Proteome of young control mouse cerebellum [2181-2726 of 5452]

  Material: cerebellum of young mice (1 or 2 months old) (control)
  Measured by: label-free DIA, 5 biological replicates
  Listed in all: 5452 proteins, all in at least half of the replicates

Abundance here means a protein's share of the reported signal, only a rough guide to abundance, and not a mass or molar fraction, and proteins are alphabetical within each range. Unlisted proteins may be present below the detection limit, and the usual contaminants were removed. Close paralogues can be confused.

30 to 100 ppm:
  Abcb7
  Abcd3
  Abcf3
  Abhd11
  Ablim2
  Ablim3
  Abr
  Abraxas2
  Acads
  Ace
  Acsf2
  Acss1
  Acy3
  Adam11
  Adarb1
  Adnp
  Adsl
  Agfg2
  Ago2
  Agrn
  Aimp2
  Akap12
  Akap8
  Akr1e2
  Alad
  Aldh3b1
  Amdhd2
  Amt
  Anxa2
  Aoc3
  Apoa4
  Apool
  Arfgap1
  Arfgef2
  Arfip2
  Arhgef12
  Arhgef2
  Arl6ip1
  Armcx2
  Arsb
  Asap1
  Atat1
  Ate1
  Atg16l1
  Atg3
  Atp13a1
  Atxn10
  B2m
  Bad
  Bcat2
  Bckdk
  Borcs7
  Bpgm
  Bpnt2
  Brd4
  Brk1
  Bud31
  C1qtnf4
  C2cd5
  Ca14
  Cadm2
  Capn1
  Capn5
  Capza1
  Cavin1
  Cavin2
  Cbr3
  Cbx1
  Cbx5
  Cbx6
  Ccdc124
  Cd38
  Cdc42ep1
  Cdc42ep5
  Cdh2
  Cdh4
  Cdk11b
  Cds1
  Champ1
  Chchd2
  Cherp
  Chkb
  Chmp2b
  Ciapin1
  Cic
  Cirbp
  Clip3
  Clu
  Cluh
  Cmtr1
  Cnnm1
  Col18a1
  Commd2
  Commd8
  Cope
  Cops3
  Coq8a
  Cpox
  Cpsf3
  Cpsf6
  Cpt2
  Crat
  Crnkl1
  Cryab
  Csnk1g3
  Cstf1
  Cstf2t
  Ctnna1
  Ctnna3
  Ctnnbl1
  Ctr9
  Ctsz
  Cul1
  Cul3
  Cul4b
  Cwf19l1
  Cyp2j6
  Cyp46a1
  Dab2ip
  Dars2
  Dcps
  Dctn4
  Dcun1d1
  Ddhd2
  Ddx50
  Dennd11
  Dennd4b
  Derpc
  Dhodh
  Dhrs7
  Dhx30
  Dhx36
  Dip2a
  Diras1
  Dis3
  Dnajb1
  Dnajb14
  Dnmt3a
  Dock1
  Dock4
  Dock9
  Dpm1
  Dpm3
  Dpy19l1
  Dstn
  Dus3l
  Dynlt3
  Ech1
  Ecpas
  Ecsit
  Eef1akmt1
  Efr3a
  Efr3b
  Egln1
  Ei24
  Eif1
  Eif3g
  Eif3h
  Eif4g3
  Eif5b
  Eipr1
  Elmo1
  Elp3
  Emb
  Eml2
  En2
  Eny2
  Epb41l2
  Epdr1
  Eps8
  Eps8l2
  Erlec1
  Ermp1
  Exoc4
  Exoc8
  Exosc5
  Fads1
  Faf1
  Fah
  Fam131b
  Fam171a2
  Fam234b
  Farp1
  Fbln5
  Fbxo2
  Fcsk
  Fgb
  Fgf1
  Fgg
  Fkbp3
  Fkbp8
  Flnb
  Fmnl1
  Fmnl2
  Fnta
  Frmd5
  Fundc2
  Fxn
  Fxr2
  Gal3st3
  Gar1
  Gba2
  Gcn1
  Gde1
  Gfod1
  Gfus
  Gga1
  Glg1
  Gmeb2
  Gng7
  Gnpda2
  Golga2
  Gopc
  Gpr162
  Gpt
  Grin1
  Hacl1
  Hapln2
  Hdac2
  Hdgfl2
  Hebp1
  Hint3
  Hmgcs1
  Hmox2
  Homer1
  Hpx
  Hsd17b11
  Hspa1b/Hspa1a
  Hspb8
  Hspg2
  Htra2
  Htt
  Ift22
  Il16
  Il6st
  Ilvbl
  Inpp4b
  Ipo5
  Irgq
  Iscu
  Itfg1
  Itga3
  Itga6
  Itm2b
  Itpk1
  Itpr3
  Jmy
  Kazn
  Kcnip4
  Kcnj3
  Kcnk1
  Kcnq2
  Kctd8
  Kiaa1549
  Kif5a
  Kifbp
  Kndc1
  Ksr2
  Ktn1
  Lactb
  Lamb2
  Lamtor1
  Lemd3
  Leo1
  Lgi4
  Lgmn
  Lpin2
  Lrp2
  Lrrc40
  Lrrc57
  Lrrc8a
  Lsm14b
  Ly6h
  Man2c1
  Manf
  Map1s
  Map7d2
  Marcksl1
  Mast1
  Mccc1
  Megf10
  Metap1
  Mfsd4a
  Mia2
  Mif
  Mob2
  Morf4l1
  Mpc1
  Mrpl12
  Mrpl15
  Mrpl38
  Mrpl43
  Mrpl47
  Mrps15
  Mrps23
  Mrps28
  Msi2
  Mtmr2
  Mtnd1
  Mtor
  Mtss2
  Mtx2
  Mvb12b
  Mvk
  Mycbp
  Mydgf
  Myh11
  Myo1b
  Myo1c
  Naa10
  Naa15
  Naa50
  Nagk
  Nat14
  Ncbp1
  Nck1
  Ndufaf1
  Ndufaf3
  Ndufb6
  Nebl
  Nedd4l
  Nenf
  Nf1
  Nfia
  Nfs1
  Nherf2
  Nhsl1
  Nit2
  Nme3
  Nmt1
  Nolc1
  Nos1ap
  Nrbp1
  Nrf1
  Nrxn3
  Nt5dc3
  Nt5e
  Ntrk3
  Nucb1
  Nufip2
  Nup107
  Nup133
  Oga
  Ogfr
  Osbpl6
  Osbpl8
  Otud6b
  Oxsr1
  P2rx7
  Paip1
  Pan2
  Patj
  Pbrm1
  Pdap1
  Pdk3
  Pdp1
  Pdpk1
  Pds5b
  Pfdn6
  Pfkfb2
  Pfkl
  Pgap1
  Pgbd5
  Pgm2
  Phospho1
  Picalm
  Pigt
  Pitpnb
  Pitpnm3
  Pitrm1
  Plekho2
  Polr2a
  Polr2c
  Ppm1b
  Ppm1l
  Ppp1r14b
  Ppp1r14c
  Ppp1r2
  Ppp1r21
  Ppp2r2d
  Ppp2r5c
  Ppp4r4
  Ppp6c
  Prepl
  Prkra
  Prpf3
  Prpf40a
  Prrc2c
  Psmb7
  Psmc5
  Psmd3
  Psmd8
  Psme1
  Ptgr3
  Ptn
  Ptp4a1
  Ptpn2
  Rabep1
  Rabgap1
  Rad21
  Ranbp2
  Ranbp6
  Rapgef2
  Rbbp5
  Rbm17
  Rbm22
  Rbm25
  Rcan1
  Rcc2
  Rdh11
  Reln
  Rem2
  Rfk
  Rgs17
  Rhot2
  Rif1
  Ripor1
  Rnf2
  Rpl13a
  Rpl37a
  Rps6ka3
  Rps7
  Rragc
  RtcA
  Rtn4ip1
  S100a13
  Samhd1
  Sar1a
  Scaf8
  Scamp3
  Scarb2
  Scn2b
  Scyl1
  Sdr39u1
  Sec14l2
  Sec16a
  Sema7a
  Sephs1
  Septin2
  Septin9
  Serpinb1a
  Sf3a1
  Sin3a
  Slc12a9
  Slc25a20
  Slc25a23
  Slc2a13
  Slc30a9
  Slc39a12
  Slc4a3
  Slc6a9
  Slc8a1
  Slc9a1
  Slmap
  Sltm
  Smarcd2
  Smg1
  Smpd1
  Snrpc
  Snx15
  Snx17
  Snx6
  Sorbs2
  Sorl1
  Spag9
  Spryd4
  Srp68
  Srprb
  Stam2
  Stk24
  Stk39
  Stmn2
  Stom
  Stt3a
  Stxbp5l
  Surf1
  Syap1
  Syngap1
  Synrg
  Syt7
  Tagln
  Tamm41
  Tanc1
  Taok1
  Tars2
  Tars3
  Tbc1d15
  Tbc1d9b
  Tbcc
  Tbcel
  Tbl1x
  Tfip11
  Thnsl1
  Thoc1
  Thoc3
  Timm10b
  Timm29
  Tm9sf3
  Tmem132a
  Tmem30a
  Tmem9
  Tmod3
  Tnik
  Tomm34
  Tomm5
  Tpmt
  Tpr
  Trappc10
  Trim2
  Trmt6
  Tusc2
  Txndc9
  Ubap2
  Ube3a
  Ubl4a
  Ubl5
  Ubr1
  Ubxn6
  Uckl1
  Unc13c
  Usp39
  Vldlr
  Vps13a
  Vps16
  Vps26b
  Vps33a
  Vps45
  Vps4a
  Vps4b
  Vps51
  Vps52
  Washc3
  Wdr44
  Wdr70
  Wipi1
  Wnk2
  Wtap
  Wwox
  Xpo5
  Xrn2
  Ylpm1
  Zc2hc1a
  Zcchc8
  Zdhhc17
  Znf148
  Znf385a